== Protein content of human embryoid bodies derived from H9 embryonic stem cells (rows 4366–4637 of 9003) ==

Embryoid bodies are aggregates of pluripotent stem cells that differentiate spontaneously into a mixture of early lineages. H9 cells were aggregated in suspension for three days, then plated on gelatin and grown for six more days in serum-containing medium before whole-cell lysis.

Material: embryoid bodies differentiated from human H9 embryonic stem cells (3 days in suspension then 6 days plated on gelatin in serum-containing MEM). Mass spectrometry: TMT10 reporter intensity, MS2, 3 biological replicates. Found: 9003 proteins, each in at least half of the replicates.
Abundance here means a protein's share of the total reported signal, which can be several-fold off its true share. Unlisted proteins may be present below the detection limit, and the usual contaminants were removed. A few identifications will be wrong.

4366. TIAM1 Rho guanine nucleotide exchange factor TIAM1 | 49 ppm
4367. CHN1 N-chimaerin | 49 ppm
4368. TERF1 Telomeric repeat-binding factor 1 | 49 ppm
4369. CPT1A Carnitine O-palmitoyltransferase 1, liver isoform | 49 ppm
4370. TMEM132A Transmembrane protein 132A | 49 ppm
4371. INTS6 Integrator complex subunit 6 | 49 ppm
4372. ATF2 Cyclic AMP-dependent transcription factor ATF-2 | 49 ppm
4373. CDH13 Cadherin-13 | 49 ppm
4374. HINT2 Adenosine 5'-monophosphoramidase HINT2 | 49 ppm
4375. KMO Kynurenine 3-monooxygenase | 49 ppm
4376. POLR1C DNA-directed RNA polymerases I and III subunit RPAC1 | 49 ppm
4377. PDLIM3 PDZ and LIM domain protein 3 | 49 ppm
4378. CCDC9 Coiled-coil domain containing 9 | 49 ppm
4379. REXO4 RNA exonuclease 4 | 49 ppm
4380. NOC4L Nucleolar complex protein 4 homolog | 49 ppm
4381. CCDC90B Coiled-coil domain-containing protein 90B, mitochondrial | 49 ppm
4382. CLYBL Citramalyl-CoA lyase, mitochondrial | 49 ppm
4383. TSC1 Hamartin | 49 ppm
4384. SMNDC1 Survival of motor neuron-related-splicing factor 30 | 49 ppm
4385. STIM1 Stromal interaction molecule 1 | 49 ppm
4386. CYB5R2 NADH-cytochrome b5 reductase 2 | 49 ppm
4387. TMSB15B/TMSB15A Thymosin beta-15B | 49 ppm
4388. AURKA Aurora kinase A | 49 ppm
4389. DCTPP1 dCTP pyrophosphatase 1 | 49 ppm
4390. TBCEL Tubulin-specific chaperone cofactor E-like protein | 49 ppm
4391. PEX6 Peroxisomal ATPase PEX6 | 49 ppm
4392. PARP4 Protein mono-ADP-ribosyltransferase PARP4 | 49 ppm
4393. ARRB1 Beta-arrestin-1 | 49 ppm
4394. TIPIN TIMELESS-interacting protein | 49 ppm
4395. SREBF2 Sterol regulatory element-binding protein 2 | 49 ppm
4396. ZGPAT Zinc finger CCCH-type with G patch domain-containing protein | 49 ppm
4397. TXNRD2 Thioredoxin reductase 2, mitochondrial | 49 ppm
4398. EXOSC5 Exosome complex component RRP46 | 49 ppm
4399. EPN1 Epsin-1 | 49 ppm
4400. CCNH Cyclin-H | 49 ppm
4401. ITCH E3 ubiquitin-protein ligase Itchy homolog | 49 ppm
4402. FAM83D Protein FAM83D | 49 ppm
4403. IRF3 Interferon regulatory factor 3 | 49 ppm
4404. GRAMD1A Protein Aster-A | 49 ppm
4405. SYNJ2 Synaptojanin-2 | 49 ppm
4406. MICOS13 MICOS complex subunit MIC13 | 48 ppm
4407. QSOX1 Sulfhydryl oxidase 1 | 48 ppm
4408. P3H2 Prolyl 3-hydroxylase 2 | 48 ppm
4409. MRPL4 Large ribosomal subunit protein uL4m | 48 ppm
4410. FLRT3 Leucine-rich repeat transmembrane protein FLRT3 | 48 ppm
4411. QPCTL Glutaminyl-peptide cyclotransferase-like protein | 48 ppm
4412. MYL4 Myosin light chain 4 | 48 ppm
4413. MED25 Mediator of RNA polymerase II transcription subunit 25 | 48 ppm
4414. PTGFRN Prostaglandin F2 receptor negative regulator | 48 ppm
4415. UCKL1 Uridine-cytidine kinase-like 1 | 48 ppm
4416. EIF2B5 Translation initiation factor eIF2B subunit epsilon | 48 ppm
4417. SERPING1 Plasma protease C1 inhibitor | 48 ppm
4418. ITGA7 Integrin alpha-7 | 48 ppm
4419. COPS7A COP9 signalosome complex subunit 7a | 48 ppm
4420. EMILIN1 EMILIN-1 | 48 ppm
4421. PSRC1 Proline/serine-rich coiled-coil protein 1 | 48 ppm
4422. ZMYND11 Zinc finger MYND domain-containing protein 11 | 48 ppm
4423. HS1BP3 HCLS1-binding protein 3 | 48 ppm
4424. MAPK12 Mitogen-activated protein kinase 12 | 48 ppm
4425. WDR77 Methylosome protein WDR77 | 48 ppm
4426. TIMM23/TIMM23B Mitochondrial import inner membrane translocase subunit Tim23 | 48 ppm
4427. TMED4 Transmembrane emp24 domain-containing protein 4 | 48 ppm
4428. LOX Protein-lysine 6-oxidase | 48 ppm
4429. STAT6 Signal transducer and activator of transcription 6 | 48 ppm
4430. ARHGEF16 Rho guanine nucleotide exchange factor 16 | 48 ppm
4431. RSRC2 Arginine/serine-rich coiled-coil protein 2 | 48 ppm
4432. NDRG1 Protein NDRG1 | 48 ppm
4433. PPP1R12C Protein phosphatase 1 regulatory subunit 12C | 48 ppm
4434. WDR7 WD repeat-containing protein 7 | 48 ppm
4435. QTRT2 Queuine tRNA-ribosyltransferase accessory subunit 2 | 48 ppm
4436. GATM Glycine amidinotransferase, mitochondrial | 48 ppm
4437. CDC7 Cell division cycle 7-related protein kinase | 48 ppm
4438. NDUFB4 NADH dehydrogenase [ubiquinone] 1 beta subcomplex subunit 4 | 48 ppm
4439. SLC12A4 Solute carrier family 12 member 4 | 48 ppm
4440. CRYBG3 Very large A-kinase anchor protein | 48 ppm
4441. R3HDM1 R3H domain-containing protein 1 | 48 ppm
4442. ZNF106 Zinc finger protein 106 | 48 ppm
4443. ATP1B1 Sodium/potassium-transporting ATPase subunit beta-1 | 48 ppm
4444. CDK5 Cyclin-dependent kinase 5 | 48 ppm
4445. COQ3 Ubiquinone biosynthesis O-methyltransferase, mitochondrial | 48 ppm
4446. TGFBR1 TGF-beta receptor type-1 | 48 ppm
4447. NEU1 Sialidase-1 | 48 ppm
4448. SAMD4B Protein Smaug homolog 2 | 48 ppm
4449. NGLY1 Peptide-N(4)-(N-acetyl-beta-glucosaminyl)asparagine amidase | 48 ppm
4450. PSMG1 Proteasome assembly chaperone 1 | 48 ppm
4451. OGFOD3 2-oxoglutarate and iron-dependent oxygenase domain-containing protein 3 | 48 ppm
4452. RILPL1 RILP-like protein 1 | 48 ppm
4453. TIMM8B Mitochondrial import inner membrane translocase subunit Tim8 B | 47 ppm
4454. DCUN1D5 DCN1-like protein 5 | 47 ppm
4455. MRPS30 Large ribosomal subunit protein mL65 | 47 ppm
4456. FAM114A1 Protein NOXP20 | 47 ppm
4457. TJAP1 Tight junction-associated protein 1 | 47 ppm
4458. NDUFA13 NADH dehydrogenase [ubiquinone] 1 alpha subcomplex subunit 13 | 47 ppm
4459. TBC1D10B TBC1 domain family member 10B | 47 ppm
4460. SLC7A1 High affinity cationic amino acid transporter 1 | 47 ppm
4461. WDR73 Integrator complex assembly factor WDR73 | 47 ppm
4462. CAMK1 Calcium/calmodulin-dependent protein kinase type 1 | 47 ppm
4463. GUK1 Guanylate kinase | 47 ppm
4464. CD46 Membrane cofactor protein | 47 ppm
4465. DNAJB14 DnaJ homolog subfamily B member 14 | 47 ppm
4466. INTS10 Integrator complex subunit 10 | 47 ppm
4467. ATP6V1G1 V-type proton ATPase subunit G 1 | 47 ppm
4468. FABP7 Fatty acid-binding protein, brain | 47 ppm
4469. AP1G2 AP-1 complex subunit gamma-like 2 | 47 ppm
4470. PPP6R2 Serine/threonine-protein phosphatase 6 regulatory subunit 2 | 47 ppm
4471. ZFAND5 AN1-type zinc finger protein 5 | 47 ppm
4472. TECPR2 Tectonin beta-propeller repeat-containing protein 2 | 47 ppm
4473. TRMT10A tRNA methyltransferase 10 homolog A | 47 ppm
4474. NGDN Neuroguidin | 47 ppm
4475. SEPTIN6 Septin-6 | 47 ppm
4476. GRB10 Growth factor receptor-bound protein 10 | 47 ppm
4477. LPIN2 Phosphatidate phosphatase LPIN2 | 47 ppm
4478. C6orf132 Uncharacterized protein C6orf132 | 47 ppm
4479. CMPK1 UMP-CMP kinase | 47 ppm
4480. BORCS5 BLOC-1-related complex subunit 5 | 47 ppm
4481. SMPDL3B Acid sphingomyelinase-like phosphodiesterase 3b | 47 ppm
4482. RPL7L1 Ribosomal protein uL30-like | 47 ppm
4483. DTNBP1 Dysbindin | 47 ppm
4484. ZNF830 Zinc finger protein 830 | 47 ppm
4485. TRIM32 E3 ubiquitin-protein ligase TRIM32 | 47 ppm
4486. MRPS33 Small ribosomal subunit protein mS33 | 47 ppm
4487. COMMD6 COMM domain-containing protein 6 | 47 ppm
4488. PTPN9 Tyrosine-protein phosphatase non-receptor type 9 | 47 ppm
4489. SUFU Suppressor of fused homolog | 47 ppm
4490. VLDLR Very low-density lipoprotein receptor | 47 ppm
4491. GPATCH1 G patch domain-containing protein 1 | 47 ppm
4492. DOCK5 Dedicator of cytokinesis protein 5 | 47 ppm
4493. ADISSP Adipose-secreted signaling protein | 47 ppm
4494. HIRIP3 HIRA-interacting protein 3 | 47 ppm
4495. MIB1 E3 ubiquitin-protein ligase MIB1 | 47 ppm
4496. FUCA2 Plasma alpha-L-fucosidase | 47 ppm
4497. ZEB2 Zinc finger E-box-binding homeobox 2 | 47 ppm
4498. COMMD10 COMM domain-containing protein 10 | 47 ppm
4499. MRPS12 Small ribosomal subunit protein uS12m | 46 ppm
4500. ZNG1B/ZNG1E/ZNG1C Zinc-regulated GTPase metalloprotein activator 1B | 46 ppm
4501. TRAF2 TNF receptor-associated factor 2 | 46 ppm
4502. NEB Nebulin | 46 ppm
4503. MRPS10 Small ribosomal subunit protein uS10m | 46 ppm
4504. EEF2K Eukaryotic elongation factor 2 kinase | 46 ppm
4505. CD151 CD151 antigen | 46 ppm
4506. HTATIP2 Protein HTATIP2 | 46 ppm
4507. CDK7 Cyclin-dependent kinase 7 | 46 ppm
4508. BPGM Bisphosphoglycerate mutase | 46 ppm
4509. XIAP E3 ubiquitin-protein ligase XIAP | 46 ppm
4510. DAP Death-associated protein 1 | 46 ppm
4511. EYA3 Protein phosphatase EYA3 | 46 ppm
4512. TOR1B Torsin-1B | 46 ppm
4513. FAM76B Protein FAM76B | 46 ppm
4514. HAUS8 HAUS augmin-like complex subunit 8 | 46 ppm
4515. AFAP1 Actin filament-associated protein 1 | 46 ppm
4516. SESTD1 SEC14 domain and spectrin repeat-containing protein 1 | 46 ppm
4517. LAD1 Ladinin-1 | 46 ppm
4518. ALG5 Dolichyl-phosphate beta-glucosyltransferase | 46 ppm
4519. IRF2BP2 Interferon regulatory factor 2-binding protein 2 | 46 ppm
4520. POLR2L DNA-directed RNA polymerases I, II, and III subunit RPABC5 | 46 ppm
4521. TDRD3 Tudor domain-containing protein 3 | 46 ppm
4522. EDIL3 EGF-like repeat and discoidin I-like domain-containing protein 3 | 46 ppm
4523. MRPL28 Large ribosomal subunit protein bL28m | 46 ppm
4524. B2M Beta-2-microglobulin | 46 ppm
4525. CEP55 Centrosomal protein of 55 kDa | 46 ppm
4526. ZDHHC17 Palmitoyltransferase ZDHHC17 | 46 ppm
4527. NRF1 Nuclear respiratory factor 1 | 46 ppm
4528. OTX2 Homeobox protein OTX2 | 46 ppm
4529. ISG15 Ubiquitin-like protein ISG15 | 46 ppm
4530. ELP4 Elongator complex protein 4 | 46 ppm
4531. GOLM2 Protein GOLM2 | 46 ppm
4532. BCAT2 Branched-chain-amino-acid aminotransferase, mitochondrial | 46 ppm
4533. AGPAT1 1-acyl-sn-glycerol-3-phosphate acyltransferase alpha | 46 ppm
4534. CD63 CD63 antigen | 46 ppm
4535. LONP2 Lon protease homolog 2, peroxisomal | 46 ppm
4536. UFM1 Ubiquitin-fold modifier 1 | 46 ppm
4537. KLHL7 Kelch-like protein 7 | 46 ppm
4538. HYCC1 Hyccin PI4KA lipid kinase complex subunit 1 | 46 ppm
4539. INTS13 Integrator complex subunit 13 | 46 ppm
4540. KIF3B Kinesin-like protein KIF3B | 46 ppm
4541. CA3 Carbonic anhydrase 3 | 46 ppm
4542. OTUD6B Deubiquitinase OTUD6B | 46 ppm
4543. ABHD14B Putative protein-lysine deacylase ABHD14B | 45 ppm
4544. MYCBP c-Myc-binding protein | 45 ppm
4545. METTL14 N(6)-adenosine-methyltransferase non-catalytic subunit METTL14 | 45 ppm
4546. CCDC91 Coiled-coil domain-containing protein 91 | 45 ppm
4547. COPS8 COP9 signalosome complex subunit 8 | 45 ppm
4548. OTULIN Ubiquitin thioesterase otulin | 45 ppm
4549. PRMT7 Protein arginine N-methyltransferase 7 | 45 ppm
4550. INPP5A Inositol polyphosphate-5-phosphatase A | 45 ppm
4551. LCP1 Plastin-2 | 45 ppm
4552. PPM1E Protein phosphatase 1E | 45 ppm
4553. MTRR Methionine synthase reductase | 45 ppm
4554. PTRHD1 Putative peptidyl-tRNA hydrolase PTRHD1 | 45 ppm
4555. CCDC51 Mitochondrial potassium channel | 45 ppm
4556. ERCC4 DNA repair endonuclease XPF | 45 ppm
4557. GRPEL2 GrpE protein homolog 2, mitochondrial | 45 ppm
4558. H0YC42 Tumor protein D52 | 45 ppm
4559. MATN2 Matrilin-2 | 45 ppm
4560. IFIT5 Interferon-induced protein with tetratricopeptide repeats 5 | 45 ppm
4561. RPS6KA4 Ribosomal protein S6 kinase alpha-4 | 45 ppm
4562. HECTD3 E3 ubiquitin-protein ligase HECTD3 | 45 ppm
4563. SOWAHC Ankyrin repeat domain-containing protein SOWAHC | 45 ppm
4564. ACSL1 Long-chain-fatty-acid--CoA ligase 1 | 45 ppm
4565. PCDH7 Protocadherin-7 | 45 ppm
4566. ANO6 Anoctamin-6 | 45 ppm
4567. ZNF724 Zinc finger protein 724 | 45 ppm
4568. ZFYVE1 Zinc finger FYVE domain-containing protein 1 | 45 ppm
4569. KLHL9 Kelch-like protein 9 | 45 ppm
4570. PTPRJ Receptor-type tyrosine-protein phosphatase eta | 45 ppm
4571. NDUFB7 NADH dehydrogenase [ubiquinone] 1 beta subcomplex subunit 7 | 45 ppm
4572. SPAST Spastin | 45 ppm
4573. BRK1 Protein BRICK1 | 45 ppm
4574. IMPACT Protein IMPACT | 45 ppm
4575. PECR Peroxisomal trans-2-enoyl-CoA reductase | 45 ppm
4576. CDC25A M-phase inducer phosphatase 1 | 45 ppm
4577. RMC1 Regulator of MON1-CCZ1 complex | 45 ppm
4578. WDFY3 WD repeat and FYVE domain-containing protein 3 | 45 ppm
4579. ATG13 Autophagy-related protein 13 | 45 ppm
4580. THAP12 52 kDa repressor of the inhibitor of the protein kinase | 45 ppm
4581. GPR107 Protein GPR107 | 44 ppm
4582. TRAM1 Translocating chain-associated membrane protein 1 | 44 ppm
4583. MMAB Corrinoid adenosyltransferase MMAB | 44 ppm
4584. TRIM36 E3 ubiquitin-protein ligase TRIM36 | 44 ppm
4585. SPG11 Spatacsin | 44 ppm
4586. MAU2 MAU2 chromatid cohesion factor homolog | 44 ppm
4587. TGFB1I1 Transforming growth factor beta-1-induced transcript 1 protein | 44 ppm
4588. L1RE1 LINE-1 retrotransposable element ORF1 protein | 44 ppm
4589. HDAC3 Histone deacetylase 3 | 44 ppm
4590. CDK8 Cyclin-dependent kinase 8 | 44 ppm
4591. MAZ Myc-associated zinc finger protein | 44 ppm
4592. TCEAL5 Transcription elongation factor A protein-like 5 | 44 ppm
4593. CEP170B Centrosomal protein of 170 kDa protein B | 44 ppm
4594. UIMC1 BRCA1-A complex subunit RAP80 | 44 ppm
4595. UBE2G2 Ubiquitin-conjugating enzyme E2 G2 | 44 ppm
4596. CD55 Complement decay-accelerating factor | 44 ppm
4597. CASP7 Caspase-7 | 44 ppm
4598. PHRF1 PHD and RING finger domain-containing protein 1 | 44 ppm
4599. LIMK1 LIM domain kinase 1 | 44 ppm
4600. DNAJC21 DnaJ homolog subfamily C member 21 | 44 ppm
4601. SNAP29 Synaptosomal-associated protein 29 | 44 ppm
4602. C2orf49 Ashwin | 44 ppm
4603. KTI12 Protein KTI12 homolog | 44 ppm
4604. TUBA4A Tubulin alpha-4A chain | 44 ppm
4605. RREB1 Ras-responsive element-binding protein 1 | 44 ppm
4606. LCLAT1 Lysocardiolipin acyltransferase 1 | 44 ppm
4607. SLC33A1 Acetyl-coenzyme A transporter 1 | 44 ppm
4608. SUOX Sulfite oxidase, mitochondrial | 44 ppm
4609. SEMA4C Semaphorin-4C | 44 ppm
4610. ASCC2 Activating signal cointegrator 1 complex subunit 2 | 44 ppm
4611. CRBN Protein cereblon | 44 ppm
4612. ZFAND6 AN1-type zinc finger protein 6 | 44 ppm
4613. MEMO1 Protein MEMO1 | 44 ppm
4614. USP13 Ubiquitin carboxyl-terminal hydrolase 13 | 44 ppm
4615. UQCR10 Cytochrome b-c1 complex subunit 9 | 44 ppm
4616. GOLPH3L Golgi phosphoprotein 3-like | 44 ppm
4617. EMC3 ER membrane protein complex subunit 3 | 44 ppm
4618. FBXO22 F-box only protein 22 | 44 ppm
4619. WDCP WD repeat and coiled-coil-containing protein | 44 ppm
4620. MAN1A1 Mannosyl-oligosaccharide 1,2-alpha-mannosidase IA | 44 ppm
4621. ZFP36L2 mRNA decay activator protein ZFP36L2 | 44 ppm
4622. NHSL3 NHS-like protein 3 | 44 ppm
4623. ACAD11 Acyl-CoA dehydrogenase family member 11 | 44 ppm
4624. DCHS1 Protocadherin-16 | 44 ppm
4625. RMI2 RecQ-mediated genome instability protein 2 | 44 ppm
4626. RGPD3 RanBP2-like and GRIP domain-containing protein 3 | 44 ppm
4627. COX17 Cytochrome c oxidase copper chaperone | 44 ppm
4628. PPP3CB Serine/threonine-protein phosphatase 2B catalytic subunit beta isoform | 43 ppm
4629. GREM1 Gremlin-1 | 43 ppm
4630. MAD2L2 Mitotic spindle assembly checkpoint protein MAD2B | 43 ppm
4631. PCYOX1L Prenylcysteine oxidase 1-like | 43 ppm
4632. ACBD6 Acyl-CoA-binding domain-containing protein 6 | 43 ppm
4633. CYBC1 Cytochrome b-245 chaperone 1 | 43 ppm
4634. KANSL3 KAT8 regulatory NSL complex subunit 3 | 43 ppm
4635. DDHD1 Phospholipase DDHD1 | 43 ppm
4636. ZCRB1 Zinc finger CCHC-type and RNA-binding motif-containing protein 1 | 43 ppm
4637. GSE1 Genetic suppressor element 1 | 43 ppm